## CTHT_0033640 (Isocitrate dehydrogenase [NAD] subunit 2, mitochondrial) in Chaetomium thermophilum

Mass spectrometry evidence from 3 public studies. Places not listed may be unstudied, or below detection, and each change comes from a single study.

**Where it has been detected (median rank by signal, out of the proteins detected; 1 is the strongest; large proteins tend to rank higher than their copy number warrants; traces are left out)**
* cultured cells; no. 230 of 5000 (1 study)
* mycelium; no. 260 of 3700 (1 study)

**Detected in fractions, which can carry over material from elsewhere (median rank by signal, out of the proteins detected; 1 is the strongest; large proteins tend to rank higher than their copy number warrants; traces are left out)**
* cultured cells, high-molecular-weight SEC fractions; no. 280 of 3000 (1 study)